# Bos taurus HBS1L, HBS1-like protein [Q2KHZ2]

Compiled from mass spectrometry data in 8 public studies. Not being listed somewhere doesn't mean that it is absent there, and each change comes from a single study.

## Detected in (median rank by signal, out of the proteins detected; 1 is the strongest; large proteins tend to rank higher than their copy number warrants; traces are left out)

longissimus thoracis muscle | #340 of 600 (1 study)
skeletal muscle | #430 of 940 (1 study)
arcuate nucleus | #1100 of 4300 (1 study)
embryo | #730 of 1700 (1 study)
myoblasts | #2100 of 4800 (1 study)
granulosa cells | #2000 of 4100 (1 study)
testis | #2100 of 4400 (1 study)
kidney | #3200 of 5200 (1 study)